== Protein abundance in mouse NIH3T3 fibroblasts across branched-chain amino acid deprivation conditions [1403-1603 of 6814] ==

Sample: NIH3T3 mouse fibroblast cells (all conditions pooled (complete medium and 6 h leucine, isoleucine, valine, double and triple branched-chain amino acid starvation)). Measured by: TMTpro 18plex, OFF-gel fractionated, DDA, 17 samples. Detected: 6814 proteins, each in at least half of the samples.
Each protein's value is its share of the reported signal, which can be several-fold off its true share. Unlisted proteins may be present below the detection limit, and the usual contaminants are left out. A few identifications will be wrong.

1403. Nucleoporin SEH1 (Seh1l) — 140 ppm
1404. General transcription factor IIF subunit 2 (Gtf2f2) — 140 ppm
1405. DNA polymerase alpha catalytic subunit (Pola1) — 140 ppm
1406. Myosin phosphatase Rho-interacting protein (Mprip) — 140 ppm
1407. Protein MEMO1 (Memo1) — 140 ppm
1408. Osteoclast-stimulating factor 1 (Ostf1) — 140 ppm
1409. NEDD8 ultimate buster 1 (Nub1) — 140 ppm
1410. Large ribosomal subunit protein eL36 (Rpl36) — 140 ppm
1411. Delta-aminolevulinic acid dehydratase (Alad) — 140 ppm
1412. WD repeat domain 36 (Wdr36) — 140 ppm
1413. Transmembrane emp24 domain-containing protein 5 (Tmed5) — 140 ppm
1414. Scaffold protein ILK (Ilk) — 140 ppm
1415. Flotillin-2 (Flot2) — 140 ppm
1416. Ras-related GTP-binding protein C (Rragc) — 140 ppm
1417. COP9 signalosome complex subunit 7a (Cops7a) — 140 ppm
1418. Lymphocyte antigen 75 (Ly75) — 140 ppm
1419. Fragile X mental retardation, autosomal homolog 2 (Fxr2) — 140 ppm
1420. Pseudouridylate synthase 7 homolog (Pus7) — 140 ppm
1421. CUGBP Elav-like family member 1 (Celf1) — 140 ppm
1422. Large ribosomal subunit protein eL37 (Rpl37) — 140 ppm
1423. Serine/arginine-rich-splicing factor 7 (Srsf7) — 140 ppm
1424. Phosducin-like protein 3 (Pdcl3) — 140 ppm
1425. Proteasome subunit beta type-4 (Psmb4) — 140 ppm
1426. Beta-enolase (Eno3) — 140 ppm
1427. Protein HEXIM1 (Hexim1) — 140 ppm
1428. Cation-dependent mannose-6-phosphate receptor (M6pr) — 140 ppm
1429. Coiled-coil domain-containing protein 6 (Ccdc6) — 140 ppm
1430. Protein FAM50A (Fam50a) — 140 ppm
1431. Syntaxin-binding protein 1 (Stxbp1) — 140 ppm
1432. Transportin-3 (Tnpo3) — 140 ppm
1433. Glutathione S-transferase A4 (Gsta4) — 140 ppm
1434. WASH complex subunit 5 (Washc5) — 140 ppm
1435. Monocarboxylate transporter 1 (Slc16a1) — 140 ppm
1436. Ubiquitin carboxyl-terminal hydrolase 39 (Usp39) — 140 ppm
1437. Nucleolar complex protein 2 homolog (Noc2l) — 140 ppm
1438. Ubiquitin-fold modifier 1 (Ufm1) — 140 ppm
1439. Translocon-associated protein subunit delta (Ssr4) — 140 ppm
1440. F-actin-capping protein subunit alpha-1 (Capza1) — 140 ppm
1441. Single-stranded DNA-binding protein (Ssbp1) — 140 ppm
1442. THUMP domain-containing protein 1 (Thumpd1) — 140 ppm
1443. Junction plakoglobin (Jup) — 140 ppm
1444. Predicted gene 20431 (Gm20431) — 140 ppm
1445. Signal transducer and activator of transcription 3 (Stat3) — 140 ppm
1446. Protein FAM3C (Fam3c) — 140 ppm
1447. Striatin-3 (Strn3) — 140 ppm
1448. Protein transport protein Sec61 subunit alpha isoform 1 (Sec61a1) — 140 ppm
1449. Hippocalcin-like protein 1 (Hpcal1) — 140 ppm
1450. Nuclear pore complex protein Nup133 (Nup133) — 140 ppm
1451. COP9 signalosome complex subunit 5 (Cops5) — 140 ppm
1452. Muscleblind-like protein 1 (Mbnl1) — 140 ppm
1453. Transmembrane emp24 domain-containing protein 9 (Tmed9) — 140 ppm
1454. Prefoldin subunit 5 (Pfdn5) — 140 ppm
1455. Outer mitochondrial transmembrane helix translocase (Atad1) — 140 ppm
1456. Extended synaptotagmin-1 (Esyt1) — 140 ppm
1457. Nuclear transport factor 2 (Nutf2) — 140 ppm
1458. Protein LTV1 homolog (Ltv1) — 140 ppm
1459. Sorting nexin-27 (Snx27) — 140 ppm
1460. OTU domain-containing protein 4 (Otud4) — 130 ppm
1461. Extended synaptotagmin-2 (Esyt2) — 130 ppm
1462. Signal peptidase complex catalytic subunit SEC11 (Sec11a) — 130 ppm
1463. Exportin-T (Xpot) — 130 ppm
1464. Large ribosomal subunit protein bL12m (Mrpl12) — 130 ppm
1465. Probable RNA-binding protein 19 (Rbm19) — 130 ppm
1466. Amine oxidase [flavin-containing] A (Maoa) — 130 ppm
1467. Tripartite motif-containing protein 16 (Trim16) — 130 ppm
1468. Leucine zipper protein 1 (Luzp1) — 130 ppm
1469. Nucleolar GTP-binding protein 2 (Gnl2) — 130 ppm
1470. AP-2 complex subunit alpha-1 (Ap2a1) — 130 ppm
1471. Ubiquitin carboxyl-terminal hydrolase 47 (Usp47) — 130 ppm
1472. N-alpha-acetyltransferase 10 (Naa10) — 130 ppm
1473. Serine hydroxymethyltransferase, cytosolic (Shmt1) — 130 ppm
1474. Low-density lipoprotein receptor (Ldlr) — 130 ppm
1475. Four and a half LIM domains protein 3 (Fhl3) — 130 ppm
1476. Golgin subfamily A member 3 (Golga3) — 130 ppm
1477. Mitochondrial 10-formyltetrahydrofolate dehydrogenase (Aldh1l2) — 130 ppm
1478. Nuclear ubiquitous casein and cyclin-dependent kinase substrate 1 (Nucks1) — 130 ppm
1479. Transmembrane protein 59 (Tmem59) — 130 ppm
1480. Outer kinetochore KNL1 complex subunit ZWINT (Zwint) — 130 ppm
1481. Translocon-associated protein subunit gamma (Ssr3) — 130 ppm
1482. Tubulin--tyrosine ligase-like protein 12 (Ttll12) — 130 ppm
1483. Poly(A)-specific ribonuclease PARN (Parn) — 130 ppm
1484. Actin-binding protein WASF2 (Wasf2) — 130 ppm
1485. Serine incorporator 1 (Serinc1) — 130 ppm
1486. Caspase-8 (Casp8) — 130 ppm
1487. Short-chain specific acyl-CoA dehydrogenase, mitochondrial (Acads) — 130 ppm
1488. Peroxisomal membrane protein PEX14 (Pex14) — 130 ppm
1489. Condensin complex subunit 2 (Ncaph) — 130 ppm
1490. Dynein light chain 2, cytoplasmic (Dynll2) — 130 ppm
1491. Predicted gene 20521 (Gm20521) — 130 ppm
1492. Sorting nexin-12 (Snx12) — 130 ppm
1493. Tumor susceptibility gene 101 protein (Tsg101) — 130 ppm
1494. Arfaptin-1 (Arfip1) — 130 ppm
1495. Calpain-1 catalytic subunit (Capn1) — 130 ppm
1496. Glutathione S-transferase Mu 5 (Gstm5) — 130 ppm
1497. Glypican-1 (Gpc1) — 130 ppm
1498. KH domain-containing RNA-binding protein QKI (Qki) — 130 ppm
1499. Host cell factor 1 (Hcfc1) — 130 ppm
1500. Zinc finger protein 326 (Zfp326) — 130 ppm
1501. HIRA-interacting protein 3 (Hirip3) — 130 ppm
1502. KRR1 small subunit processome component homolog (Krr1) — 130 ppm
1503. Very-long-chain 3-oxoacyl-CoA reductase (Hsd17b12) — 130 ppm
1504. Transforming acidic coiled-coil-containing protein 3 (Tacc3) — 130 ppm
1505. U3 small nucleolar RNA-interacting protein 2 (Rrp9) — 130 ppm
1506. Pre-mRNA-splicing factor SPF27 (Bcas2) — 130 ppm
1507. Exosome complex component 10 (Exosc10) — 130 ppm
1508. Interleukin enhancer-binding factor 2 (Ilf2) — 130 ppm
1509. SH3 and PX domain-containing protein 2B (Sh3pxd2b) — 130 ppm
1510. Transmembrane protein 214 (Tmem214) — 130 ppm
1511. Ubiquitin-protein ligase E3A (Ube3a) — 130 ppm
1512. Serine/threonine-protein phosphatase 6 regulatory subunit 3 (Ppp6r3) — 130 ppm
1513. Tumor protein D54 (Tpd52l2) — 130 ppm
1514. Oxidation resistance protein 1 (Oxr1) — 130 ppm
1515. Programmed cell death protein 5 (Pdcd5) — 130 ppm
1516. Small nuclear ribonucleoprotein Sm D3 (Snrpd3) — 130 ppm
1517. STE20/SPS1-related proline-alanine-rich protein kinase (Stk39) — 130 ppm
1518. Multidrug resistance-associated protein 1 (Abcc1) — 130 ppm
1519. Endoribonuclease LACTB2 (Lactb2) — 130 ppm
1520. Cytoskeleton-associated protein 2 (Ckap2) — 130 ppm
1521. General transcription factor II-I (Gtf2i) — 130 ppm
1522. Golgi integral membrane protein 4 (Golim4) — 130 ppm
1523. Histone-arginine methyltransferase CARM1 (Carm1) — 130 ppm
1524. ADP-ribose pyrophosphatase, mitochondrial (Nudt9) — 130 ppm
1525. Microfibrillar-associated protein 1B (Mfap1b) — 130 ppm
1526. Protein disulfide-isomerase TMX3 (Tmx3) — 130 ppm
1527. Elongin-C (Eloc) — 130 ppm
1528. Probable ATP-dependent RNA helicase DDX10 (Ddx10) — 130 ppm
1529. ATP-dependent zinc metalloprotease YME1L1 (Yme1l1) — 130 ppm
1530. oxoglutarate dehydrogenase (succinyl-transferring) (Ogdhl) — 130 ppm
1531. Nucleolar protein 10 (Nol10) — 130 ppm
1532. Voltage-gated monoatomic cation channel TMEM109 (Tmem109) — 130 ppm
1533. Serine and arginine-rich-splicing factor 11 (Srsf11) — 130 ppm
1534. Programmed cell death protein 6 (Pdcd6) — 130 ppm
1535. Synaptosomal-associated protein 23 (Snap23) — 130 ppm
1536. Nuclear factor NF-kappa-B p100 subunit (Nfkb2) — 130 ppm
1537. Spliceosome-associated protein CWC15 homolog (Cwc15) — 130 ppm
1538. Disintegrin and metalloproteinase domain-containing protein 10 (Adam10) — 130 ppm
1539. U4/U6.U5 tri-snRNP-associated protein 1 (Sart1) — 130 ppm
1540. SPARC (Sparc) — 130 ppm
1541. Importin-11 (Ipo11) — 130 ppm
1542. Small glutamine-rich tetratricopeptide repeat-containing protein alpha (Sgta) — 130 ppm
1543. Peroxisomal carnitine O-octanoyltransferase (Crot) — 130 ppm
1544. Collectin-12 (Colec12) — 130 ppm
1545. Golgi-resident adenosine 3',5'-bisphosphate 3'-phosphatase (Bpnt2) — 130 ppm
1546. Hepatocyte growth factor-regulated tyrosine kinase substrate (Hgs) — 130 ppm
1547. E3 ubiquitin-protein ligase ARIH1 (Arih1) — 130 ppm
1548. Polymerase delta-interacting protein 2 (Poldip2) — 130 ppm
1549. ATP synthase F(0) complex subunit 8 (Mtatp8) — 130 ppm
1550. Endoplasmic reticulum junction formation protein lunapark (Lnpk) — 130 ppm
1551. Dynamin-like GTPase OPA1, mitochondrial (Opa1) — 130 ppm
1552. Histone H2A type 2-A (Hist2h2aa1) — 120 ppm
1553. Zyxin (Zyx) — 120 ppm
1554. Mitochondrial import receptor subunit TOM40 homolog (Tomm40) — 120 ppm
1555. Actin-related protein 2/3 complex subunit 3 (Arpc3) — 120 ppm
1556. UDP-N-acetylhexosamine pyrophosphorylase (Uap1) — 120 ppm
1557. RNA-binding protein 12 (Rbm12) — 120 ppm
1558. Thioredoxin, mitochondrial (Txn2) — 120 ppm
1559. Long-chain-fatty-acid--CoA ligase 4 (Acsl4) — 120 ppm
1560. Glutathione reductase, mitochondrial (Gsr) — 120 ppm
1561. Ras and Rab interactor 1 (Rin1) — 120 ppm
1562. DnaJ homolog subfamily B member 4 (Dnajb4) — 120 ppm
1563. Glutathione S-transferase Mu 1 (Gstm1) — 120 ppm
1564. Nucleobindin-2 (Nucb2) — 120 ppm
1565. WD repeat and HMG-box DNA-binding protein 1 (Wdhd1) — 120 ppm
1566. CLIP-associating protein 2 (Clasp2) — 120 ppm
1567. ubiquitinyl hydrolase 1 (Usp9x) — 120 ppm
1568. Transmembrane 9 superfamily member 2 (Tm9sf2) — 120 ppm
1569. tRNA (adenine(58)-N(1))-methyltransferase non-catalytic subunit TRM6 (Trmt6) — 120 ppm
1570. N-terminal kinase-like protein (Scyl1) — 120 ppm
1571. Transmembrane 9 superfamily member 3 (Tm9sf3) — 120 ppm
1572. Cytochrome c oxidase subunit 7A2, mitochondrial (Cox7a2) — 120 ppm
1573. Pleckstrin homology-like domain family B member 1 (Phldb1) — 120 ppm
1574. Delta(24)-sterol reductase (Dhcr24) — 120 ppm
1575. Methylosome subunit pICln (Clns1a) — 120 ppm
1576. Cytochrome b-c1 complex subunit Rieske, mitochondrial (Uqcrfs1) — 120 ppm
1577. Cytoplasmic aconitate hydratase (Aco1) — 120 ppm
1578. CTTNBP2 N-terminal-like protein (Cttnbp2nl) — 120 ppm
1579. Trafficking protein particle complex subunit 3 (Trappc3) — 120 ppm
1580. Triple functional domain protein (Trio) — 120 ppm
1581. Very-long-chain enoyl-CoA reductase (Tecr) — 120 ppm
1582. Guanine nucleotide-binding protein subunit alpha-13 (Gna13) — 120 ppm
1583. Basement membrane-specific heparan sulfate proteoglycan core protein (Hspg2) — 120 ppm
1584. Zinc finger protein 638 (Zfp638) — 120 ppm
1585. Vacuolar protein-sorting-associated protein 36 (Vps36) — 120 ppm
1586. Discoidin domain-containing receptor 2 (Ddr2) — 120 ppm
1587. Pyridoxal phosphate homeostasis protein (Plpbp) — 120 ppm
1588. Microtubule-associated protein 1 light chain 3 alpha (Map1lc3a) — 120 ppm
1589. Transmembrane 9 superfamily member 4 (Tm9sf4) — 120 ppm
1590. Adapter Sh3bgrl (Sh3bgrl) — 120 ppm
1591. Adenosine deaminase (Ada) — 120 ppm
1592. Telomere-associated protein RIF1 (Rif1) — 120 ppm
1593. CD109 antigen (Cd109) — 120 ppm
1594. Ppfia1 protein (Ppfia1) — 120 ppm
1595. 26S proteasome non-ATPase regulatory subunit 9 (Psmd9) — 120 ppm
1596. Mitochondrial inner membrane m-AAA protease component AFG3L2 (Afg3l2) — 120 ppm
1597. DnaJ homolog subfamily C member 9 (Dnajc9) — 120 ppm
1598. Serine/arginine-rich splicing factor 3 (Srsf3) — 120 ppm
1599. Protein BUD31 homolog (Bud31) — 120 ppm
1600. Membrane-associated progesterone receptor component 1 (Pgrmc1) — 120 ppm
1601. ATP-dependent RNA helicase DHX29 (Dhx29) — 120 ppm
1602. Copine-3 (Cpne3) — 120 ppm
1603. Mitochondrial import receptor subunit TOM34 (Tomm34) — 120 ppm